**Small molecules in burger cheese (cow's milk) by positive-mode LC-MS/MS**

Cheese of the kind used on hamburgers was extracted with methanol and water and analysed by reverse-phase liquid chromatography and tandem mass spectrometry in positive ion mode. Identifications rest on library matching of fragment spectra, so most constituents are missed.

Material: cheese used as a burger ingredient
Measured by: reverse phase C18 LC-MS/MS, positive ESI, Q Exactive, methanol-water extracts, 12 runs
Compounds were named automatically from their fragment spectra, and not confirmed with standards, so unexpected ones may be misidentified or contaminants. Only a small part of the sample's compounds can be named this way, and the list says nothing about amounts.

| Compound | Runs seen in |
| --- | --- |
| Citric acid | 12/12 |
| Tyrosine | 9/12 |
| Pantothenic acid | 8/12 |
| Loliolide | 6/12 |
| Phe-C8:0 | 5/12 |
| Phe-C10:0 | 4/12 |
| Tyrosyl-proline | 3/12 |

Citric acid is a normal component of milk. The N-acyl phenylalanines with medium-length fatty acid chains may reflect the free fatty acids released during cheese ripening.